TG 16:0_14:0_18:1

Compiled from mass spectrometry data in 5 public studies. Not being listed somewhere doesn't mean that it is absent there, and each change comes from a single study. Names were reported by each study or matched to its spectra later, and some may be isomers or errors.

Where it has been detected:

* bone (Homo sapiens)  1 study
* dorsolateral prefrontal cortex (Homo sapiens)  1 study
* liver (Mus musculus)  1 study
* bone marrow-derived macrophages (Mus musculus)  1 study

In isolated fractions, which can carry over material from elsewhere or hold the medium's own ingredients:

* egg, lipid extract (Apis mellifera)  1 study

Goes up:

* bone marrow-derived macrophages from mice; LPS plus IFNγ vs untreated: 16× (n=4)

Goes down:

* eggs laid by honey bee queens in field colonies of apiary 2; mid-June vs mid-May collection: 1.5× (n=9)